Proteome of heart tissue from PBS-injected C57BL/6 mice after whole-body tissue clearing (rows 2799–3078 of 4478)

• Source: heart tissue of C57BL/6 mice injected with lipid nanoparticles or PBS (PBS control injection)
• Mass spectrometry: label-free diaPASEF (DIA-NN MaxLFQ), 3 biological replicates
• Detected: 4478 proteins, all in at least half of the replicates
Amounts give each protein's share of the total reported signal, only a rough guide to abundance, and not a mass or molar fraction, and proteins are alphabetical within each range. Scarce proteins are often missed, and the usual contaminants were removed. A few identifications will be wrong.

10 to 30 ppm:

| Symbol | Accession | Description |
| --- | --- | --- |
| Abcb1a | P21447 | ATP-dependent translocase ABCB1 |
| Abcd1 | P48410 | ATP-binding cassette sub-family D member 1 |
| Abhd6 | Q8R2Y0 | Monoacylglycerol lipase ABHD6 |
| Ablim2 | Q8BL65 | Actin-binding LIM protein 2 |
| Acap2 | Q6ZQK5 | Arf-GAP with coiled-coil, ANK repeat and PH domain-containing protein 2 |
| Acy1 | Q99JW2 | Aminoacylase-1 |
| Agps | Q8C0I1 | Alkyldihydroxyacetonephosphate synthase, peroxisomal |
| Akt1 | P31750 | RAC-alpha serine/threonine-protein kinase |
| Akt2 | Q60823 | RAC-beta serine/threonine-protein kinase |
| Ankrd28 | Q505D1 | Serine/threonine-protein phosphatase 6 regulatory ankyrin repeat subunit A |
| Anp32e | P97822 | Acidic leucine-rich nuclear phosphoprotein 32 family member E |
| Ap1m1 | P35585 | AP-1 complex subunit mu-1 |
| Apaf1 | O88879 | Apoptotic protease-activating factor 1 |
| Appl2 | Q8K3G9 | DCC-interacting protein 13-beta |
| Arhgap1 | Q5FWK3 | Rho GTPase-activating protein 1 |
| Arhgap18 | Q8K0Q5 | Rho GTPase-activating protein 18 |
| Arhgef7 | Q9ES28 | Rho guanine nucleotide exchange factor 7 |
| Atl2 | Q6PA06 | Atlastin-2 |
| Atp1b3 | P97370 | Sodium/potassium-transporting ATPase subunit beta-3 |
| Atp2a3 | Q64518 | Sarcoplasmic/endoplasmic reticulum calcium ATPase 3 |
| Atp9a | O70228 | Probable phospholipid-transporting ATPase IIA |
| Bag5 | Q8CI32 | BAG family molecular chaperone regulator 5 |
| Bcl2l13 | P59017 | Bcl-2-like protein 13 |
| Birc6 | O88738 | Dual E2 ubiquitin-conjugating enzyme/E3 ubiquitin-protein ligase BIRC6 |
| Bola1 | Q9D8S9 | BolA-like protein 1 |
| Cacnb2 | Q8CC27 | Voltage-dependent L-type calcium channel subunit beta-2 |
| Cacybp | Q9CXW3 | Calcyclin-binding protein |
| Camk1 | Q91YS8 | Calcium/calmodulin-dependent protein kinase type 1 |
| Cap1 | P40124 | Adenylyl cyclase-associated protein 1 |
| Cars1 | Q9ER72 | Cysteine--tRNA ligase, cytoplasmic |
| Cask | O70589 | Peripheral plasma membrane protein CASK |
| Cd47 | Q61735 | Leukocyte surface antigen CD47 |
| Cdc40 | Q9DC48 | Pre-mRNA-processing factor 17 |
| Cdc73 | Q8JZM7 | Parafibromin |
| Cdk11b | P24788 | Cyclin-dependent kinase 11B |
| Cela1 | Q91X79 | Chymotrypsin-like elastase family member 1 |
| Cfb | P04186 | Complement factor B |
| Chia | Q91XA9 | Acidic mammalian chitinase |
| Cltb | Q6IRU5 | Clathrin light chain B |
| Cmc4 | Q61908 | Cx9C motif-containing protein 4 |
| Cnpy2 | Q9QXT0 | Protein canopy homolog 2 |
| Coa6 | Q8BGD8 | Cytochrome c oxidase assembly factor 6 homolog |
| Cobll1 | Q3UMF0 | Cordon-bleu protein-like 1 |
| Cog4 | Q8R1U1 | Conserved oligomeric Golgi complex subunit 4 |
| Colgalt1 | Q8K297 | Procollagen galactosyltransferase 1 |
| Cpsf1 | Q9EPU4 | Cleavage and polyadenylation specificity factor subunit 1 |
| Cpsf3 | Q9QXK7 | Cleavage and polyadenylation specificity factor subunit 3 |
| Cyb5r1 | Q9DB73 | NADH-cytochrome b5 reductase 1 |
| Cyp2d10 | P24456 | Cytochrome P450 2D10 |
| Cyp3a11 | Q64459 | Cytochrome P450 3A11 |
| Cyp51a1 | Q8K0C4 | Lanosterol 14-alpha demethylase |
| Cyrib | Q921M7 | CYFIP-related Rac1 interactor B |
| Dab2 | P98078 | Disabled homolog 2 |
| Dctn4 | Q8CBY8 | Dynactin subunit 4 |
| Ddx42 | Q810A7 | ATP-dependent RNA helicase DDX42 |
| Ddx46 | Q569Z5 | Probable ATP-dependent RNA helicase DDX46 |
| Def6 | Q8C2K1 | Differentially expressed in FDCP 6 |
| Dennd4c | A6H8H2 | DENN domain-containing protein 4C |
| Dis3l2 | Q8CI75 | DIS3-like exonuclease 2 |
| Dnajc9 | Q91WN1 | DnaJ homolog subfamily C member 9 |
| Dock6 | Q8VDR9 | Dedicator of cytokinesis protein 6 |
| Dop1a | Q8BL99 | Protein DOP1A |
| Dpp3 | Q99KK7 | Dipeptidyl peptidase 3 |
| Dpp9 | Q8BVG4 | Dipeptidyl peptidase 9 |
| Dpy30 | Q99LT0 | Protein dpy-30 homolog |
| Dtd1 | Q9DD18 | D-aminoacyl-tRNA deacylase 1 |
| Ear6 | Q923L7 | Ear6 protein |
| Ebp | P70245 | 3-beta-hydroxysteroid-Delta(8),Delta(7)-isomerase |
| Eif2b2 | Q99LD9 | Translation initiation factor eIF2B subunit beta |
| Enah | Q03173 | Protein enabled homolog |
| Entpd5 | Q9WUZ9 | Ectonucleoside triphosphate diphosphohydrolase 5 |
| Exoc1 | Q8R3S6 | Exocyst complex component 1 |
| Exoc6 | Q8R313 | Exocyst complex component 6 |
| Exosc6 | Q8BTW3 | Exosome complex component MTR3 |
| Fam234a | Q8C0Z1 | Protein FAM234A |
| Fbxo6 | Q9QZN4 | F-box only protein 6 |
| Fdxr | Q61578 | NADPH:adrenodoxin oxidoreductase, mitochondrial |
| Fhod3 | Q76LL6 | FH1/FH2 domain-containing protein 3 |
| Fkbp9 | Q9Z247 | Peptidyl-prolyl cis-trans isomerase FKBP9 |
| Fnbp1 | Q80TY0 | Formin-binding protein 1 |
| Fryl | F8VQ05 | FRY like transcription coactivator |
| G6pdx | Q00612 | Glucose-6-phosphate 1-dehydrogenase X |
| Gga1 | Q8R0H9 | ADP-ribosylation factor-binding protein GGA1 |
| Gigyf2 | Q6Y7W8 | GRB10-interacting GYF protein 2 |
| Gls2 | Q571F8 | Glutaminase liver isoform, mitochondrial |
| Gnaq | P21279 | Guanine nucleotide-binding protein G(q) subunit alpha |
| Gnpda1 | O88958 | Glucosamine-6-phosphate deaminase 1 |
| Gpc1 | Q9QZF2 | Glypican-1 |
| H2-K1 | P01901 | H-2 class I histocompatibility antigen, K-B alpha chain |
| H6pd | Q8CFX1 | GDH/6PGL endoplasmic bifunctional protein |
| Hal | P35492 | Histidine ammonia-lyase |
| Hdac2 | P70288 | Histone deacetylase 2 |
| Hnrnph3 | D3Z3N4 | Heterogeneous nuclear ribonucleoprotein H3 |
| Hnrnpul1 | Q8VDM6 | Heterogeneous nuclear ribonucleoprotein U-like protein 1 |
| Hnrnpul2 | Q00PI9 | Heterogeneous nuclear ribonucleoprotein U-like protein 2 |
| Hscb | Q8K3A0 | Iron-sulfur cluster co-chaperone protein HscB |
| Hycc1 | Q6P9N1 | Hyccin |
| Hyou1 | Q9JKR6 | Hypoxia up-regulated protein 1 |
| Ifit3 | Q64345 | Interferon-induced protein with tetratricopeptide repeats 3 |
| Igfbp5 | Q07079 | Insulin-like growth factor-binding protein 5 |
| Igtp | Q9DCE9 | Immunity-related GTPase family M protein 3 |
| Iigp1 | Q9QZ85 | Interferon-inducible GTPase 1 |
| Ik | Q9Z1M8 | Protein Red |
| Inmt | P40936 | Indolethylamine N-methyltransferase |
| Ints3 | Q7TPD0 | Integrator complex subunit 3 |
| Jmy | Q9QXM1 | Junction-mediating and -regulatory protein |
| Kank1 | E9Q238 | KN motif and ankyrin repeat domains 1 |
| Kcnq1 | P97414 | Potassium voltage-gated channel subfamily KQT member 1 |
| Kctd12 | Q6WVG3 | BTB/POZ domain-containing protein KCTD12 |
| Kif1c | O35071 | Kinesin-like protein KIF1C |
| Kif2a | P28740 | Kinesin-like protein KIF2A |
| Kifc3 | O35231 | Kinesin-like protein KIFC3 |
| Lama3 | Q61789 | Laminin subunit alpha-3 |
| Lemd3 | Q9WU40 | Inner nuclear membrane protein Man1 |
| Lgals8 | Q9JL15 | Galectin-8 |
| Lig3 | P97386 | DNA ligase 3 |
| Loxl1 | P97873 | Lysyl oxidase homolog 1 |
| Lpcat1 | Q3TFD2 | Lysophosphatidylcholine acyltransferase 1 |
| Lpin1 | Q91ZP3 | Phosphatidate phosphatase LPIN1 |
| Ltbp1 | Q8CG19 | Latent-transforming growth factor beta-binding protein 1 |
| Ltn1 | Q6A009 | E3 ubiquitin-protein ligase listerin |
| Lxn | P70202 | Latexin |
| Man2c1 | Q91W89 | Alpha-mannosidase 2C1 |
| Mcm2 | P97310 | DNA replication licensing factor MCM2 |
| Mfge8 | P21956 | Lactadherin |
| Mical1 | Q8VDP3 | [F-actin]-monooxygenase MICAL1 |
| Mief2 | Q5NCS9 | Mitochondrial dynamics protein MID49 |
| Miga2 | Q8BK03 | Mitoguardin 2 |
| Mob1b/Mob1a | Q8BPB0 | MOB kinase activator 1B |
| Mrpl1 | Q99N96 | Large ribosomal subunit protein uL1m |
| Mrpl18 | Q9CQL5 | Large ribosomal subunit protein uL18m |
| Mrpl34 | Q99N91 | Large ribosomal subunit protein bL34m |
| Mrpl48 | Q8JZS9 | Large ribosomal subunit protein mL48 |
| Mrpl49 | Q9CQ40 | Large ribosomal subunit protein mL49 |
| Mrps7 | Q80X85 | Small ribosomal subunit protein uS7m |
| Mtch1 | Q791T5 | Mitochondrial carrier homolog 1 |
| Myo1e | E9Q634 | Unconventional myosin-Ie |
| Myo6 | Q64331 | Unconventional myosin-VI |
| Myot | Q9JIF9 | Myotilin |
| Naa35 | Q6PHQ8 | N-alpha-acetyltransferase 35, NatC auxiliary subunit |
| Naalad2 | Q9CZR2 | N-acetylated-alpha-linked acidic dipeptidase 2 |
| Nae1 | Q8VBW6 | NEDD8-activating enzyme E1 regulatory subunit |
| Nans | Q99J77 | N-acetylneuraminate-9-phosphate synthase |
| Nav2 | E9Q842 | Neuron navigator 2 |
| Nbas | E9Q411 | Neuroblastoma amplified sequence |
| Nbeal1 | E9PYP2 | Neurobeachin like 1 |
| Nek7 | Q9ES74 | Serine/threonine-protein kinase Nek7 |
| Nisch | Q80TM9 | Nischarin |
| Nmral1 | Q8K2T1 | NmrA-like family domain-containing protein 1 |
| Nop58 | Q6DFW4 | Nucleolar protein 58 |
| Nt5c | Q9JM14 | 5'(3')-deoxyribonucleotidase, cytosolic type |
| Nubpl | Q9CWD8 | Iron-sulfur cluster transfer protein NUBPL |
| Nudt13 | Q8JZU0 | NAD(P)H pyrophosphatase NUDT13, mitochondrial |
| Nup160 | Q9Z0W3 | Nuclear pore complex protein Nup160 |
| Nup54 | Q8BTS4 | Nuclear pore complex protein Nup54 |
| Nup58 | Q8R332 | Nucleoporin p58/p45 |
| Oxr1 | Q4KMM3 | Oxidation resistance protein 1 |
| P4ha1 | Q60715 | Prolyl 4-hydroxylase subunit alpha-1 |
| Paip1 | Q8VE62 | Polyadenylate-binding protein-interacting protein 1 |
| Pak2 | Q8CIN4 | Serine/threonine-protein kinase PAK 2 |
| Pakap | O54931 | PALM2-AKAP2 fusion protein |
| Pdk3 | Q922H2 | [Pyruvate dehydrogenase (acetyl-transferring)] kinase isozyme 3, mitochondrial |
| Pecam1 | Q08481 | Platelet endothelial cell adhesion molecule |
| Pelo | Q80X73 | Protein pelota homolog |
| Pex5 | O09012 | Peroxisomal targeting signal 1 receptor |
| Phgdh | Q61753 | D-3-phosphoglycerate dehydrogenase |
| Phka2 | Q8BWJ3 | Phosphorylase b kinase regulatory subunit alpha, liver isoform |
| Pipox | Q9D826 | Peroxisomal sarcosine oxidase |
| Pkn1 | P70268 | Serine/threonine-protein kinase N1 |
| Plgrkt | Q9D3P8 | Plasminogen receptor (KT) |
| Plin5 | Q8BVZ1 | Perilipin-5 |
| Poglut1 | Q8BYB9 | Protein O-glucosyltransferase 1 |
| Ppih | Q9D868 | Peptidyl-prolyl cis-trans isomerase H |
| Ppp1r13l | Q5I1X5 | RelA-associated inhibitor |
| Ppp2r5d | Q7TNL5 | Serine/threonine-protein phosphatase 2A 56 kDa regulatory subunit |
| Praf2 | Q9JIG8 | PRA1 family protein 2 |
| Prkch | P23298 | Protein kinase C eta type |
| Prkra | Q9WTX2 | Interferon-inducible double-stranded RNA-dependent protein kinase activator A |
| Prp4k | Q61136 | Serine/threonine-protein kinase PRP4 homolog |
| Prpsap1 | Q9D0M1 | Phosphoribosyl pyrophosphate synthase-associated protein 1 |
| Psmb8 | P28063 | Proteasome subunit beta type-8 |
| Psme3 | P61290 | Proteasome activator complex subunit 3 |
| Ptgis | O35074 | Prostacyclin synthase |
| Ptgs1 | P22437 | Prostaglandin G/H synthase 1 |
| Ptk2 | P34152 | Focal adhesion kinase 1 |
| Ptp4a2/Ptp4a1 | O70274 | Protein tyrosine phosphatase type IVA 2 |
| Ptpn1 | P35821 | Tyrosine-protein phosphatase non-receptor type 1 |
| Ptprm | P28828 | Receptor-type tyrosine-protein phosphatase mu |
| Pycr2 | Q922Q4 | Pyrroline-5-carboxylate reductase 2 |
| Rab11fip5 | Q8R361 | Rab11 family-interacting protein 5 |
| Rab3gap1 | Q80UJ7 | Rab3 GTPase-activating protein catalytic subunit |
| Rab3ip | Q68EF0 | Rab-3A-interacting protein |
| Ralgapb | Q8BQZ4 | Ral GTPase-activating protein subunit beta |
| Ranbp10 | Q6VN19 | Ran-binding protein 10 |
| Rap1gds1 | E9Q912 | Rap1 GTPase-GDP dissociation stimulator 1 |
| Rbck1 | Q9WUB0 | RanBP-type and C3HC4-type zinc finger-containing protein 1 |
| Rbpms2 | Q8VC52 | RNA-binding protein with multiple splicing 2 |
| Rhob | P62746 | Rho-related GTP-binding protein RhoB |
| Ripor1 | Q68FE6 | Rho family-interacting cell polarization regulator 1 |
| Rnase4 | Q9JJH1 | Ribonuclease 4 |
| Rnf213 | E9Q555 | E3 ubiquitin-protein ligase RNF213 |
| Rnf31 | Q924T7 | E3 ubiquitin-protein ligase RNF31 |
| Rnpep | Q8VCT3 | Aminopeptidase B |
| Rpf2 | Q9JJ80 | Ribosome production factor 2 homolog |
| Rpl26 | P61255 | Large ribosomal subunit protein uL24 |
| Rps24 | P62849 | Small ribosomal subunit protein eS24 |
| Sart3 | Q9JLI8 | Spliceosome associated factor 3, U4/U6 recycling protein |
| Sec23b | Q9D662 | Protein transport protein Sec23B |
| Serinc3 | Q9QZI9 | Serine incorporator 3 |
| Set | Q9EQU5 | Protein SET |
| Sfn | O70456 | 14-3-3 protein sigma |
| Sh3tc2 | Q80VA5 | SH3 domain and tetratricopeptide repeat-containing protein 2 |
| Shank3 | Q4ACU6 | SH3 and multiple ankyrin repeat domains protein 3 |
| Skic8 | Q9ERF3 | Superkiller complex protein 8 |
| Slc25a40 | Q8BGP6 | Mitochondrial glutathione transporter SLC25A40 |
| Slc27a5 | Q4LDG0 | Long-chain fatty acid transport protein 5 |
| Smc4 | Q8CG47 | Structural maintenance of chromosomes protein 4 |
| Snap29 | Q9ERB0 | Synaptosomal-associated protein 29 |
| Snrpa1 | P57784 | U2 small nuclear ribonucleoprotein A' |
| Snw1 | Q9CSN1 | SNW domain-containing protein 1 |
| Snx12 | O70493 | Sorting nexin-12 |
| Snx18 | Q91ZR2 | Sorting nexin-18 |
| Snx6 | Q6P8X1 | Sorting nexin-6 |
| Sos1 | Q62245 | Son of sevenless homolog 1 |
| Spag7 | Q7TNE3 | Sperm-associated antigen 7 |
| Specc1l | Q2KN98 | Cytospin-A |
| Srrm1 | Q52KI8 | Serine/arginine repetitive matrix protein 1 |
| Stard9 | Q80TF6 | StAR-related lipid transfer protein 9 |
| Stat6 | P52633 | Signal transducer and transcription activator 6 |
| Stx6 | Q9JKK1 | Syntaxin-6 |
| Syne2 | Q6ZWQ0 | Nesprin-2 |
| Synj1 | Q8CHC4 | Synaptojanin-1 |
| Tap1 | P21958 | Antigen peptide transporter 1 |
| Tbc1d15 | Q9CXF4 | TBC1 domain family member 15 |
| Tcea1 | P10711 | Transcription elongation factor A protein 1 |
| Tcea3 | P23881 | Transcription elongation factor A protein 3 |
| Thoc2 | B1AZI6 | THO complex subunit 2 |
| Thrap3 | Q569Z6 | Thyroid hormone receptor-associated protein 3 |
| Thumpd3 | P97770 | tRNA (guanine(6)-N(2))-methyltransferase THUMP3 |
| Thyn1 | Q91YJ3 | Thymocyte nuclear protein 1 |
| Timm10b | Q9WV96 | Mitochondrial import inner membrane translocase subunit Tim10 B |
| Tmem167a | Q9CR64 | Protein kish-A |
| Tmod3 | Q9JHJ0 | Tropomodulin-3 |
| Tmt1b | Q9DD20 | Thiol S-methyltransferase TMT1B |
| Tnc | Q80YX1 | Tenascin |
| Tnpo3 | Q6P2B1 | Transportin-3 |
| Tram1 | Q91V04 | Translocating chain-associated membrane protein 1 |
| Trappc8 | A0A286YCX6 | Trafficking protein particle complex 8 |
| Trappc9 | Q3U0M1 | Trafficking protein particle complex subunit 9 |
| Triap1 | Q9D8Z2 | TP53-regulated inhibitor of apoptosis 1 |
| Trip6 | Q9Z1Y4 | Thyroid receptor-interacting protein 6 |
| Trir | Q9D735 | Telomerase RNA component interacting RNase |
| Trmt112 | Q9DCG9 | Multifunctional methyltransferase subunit TRM112-like protein |
| Trmt2a | Q8BNV1 | tRNA (uracil-5-)-methyltransferase homolog A |
| Twf2 | Q9Z0P5 | Twinfilin-2 |
| Txnl1 | Q8CDN6 | Thioredoxin-like protein 1 |
| Uap1l1 | Q3TW96 | UDP-N-acetylhexosamine pyrophosphorylase-like protein 1 |
| Ube3c | Q80U95 | Ubiquitin-protein ligase E3C |
| Ube4b | Q9ES00 | Ubiquitin conjugation factor E4 B |
| Ucp1 | P12242 | Mitochondrial brown fat uncoupling protein 1 |
| Ucp3 | P56501 | Putative mitochondrial transporter UCP3 |
| Ugdh | O70475 | UDP-glucose 6-dehydrogenase |
| Ugt2a3 | Q8BWQ1 | UDP-glucuronosyltransferase 2A3 |
| Ugt2b34 | Q8K154 | UDP-glucuronosyltransferase |
| Upf2 | A2AT37 | Regulator of nonsense transcripts 2 |
| Upp1 | P52624 | Uridine phosphorylase 1 |
| Usp7 | Q6A4J8 | Ubiquitin carboxyl-terminal hydrolase 7 |
| Vcan | Q62059 | Versican core protein |
| Vkorc1l1 | Q6TEK5 | Vitamin K epoxide reductase complex subunit 1-like protein 1 |
| Vps16 | Q920Q4 | Vacuolar protein sorting-associated protein 16 homolog |
| Vps33a | Q9D2N9 | Vacuolar protein sorting-associated protein 33A |
| Vps51 | Q3UVL4 | Vacuolar protein sorting-associated protein 51 homolog |
| Vps52 | Q8C754 | Vacuolar protein sorting-associated protein 52 homolog |
| Vrk3 | Q8K3G5 | Serine/threonine-protein kinase VRK3 |
| Washc5 | Q8C2E7 | WASH complex subunit 5 |
| Wdr11 | Q8K1X1 | WD repeat-containing protein 11 |
| Wdr77 | Q99J09 | Methylosome protein WDR77 |
| Xrn2 | Q9DBR1 | 5'-3' exoribonuclease 2 |
| Yy1 | Q00899 | Transcriptional repressor protein YY1 |
| Znf207 | Q9JMD0 | BUB3-interacting and GLEBS motif-containing protein ZNF207 |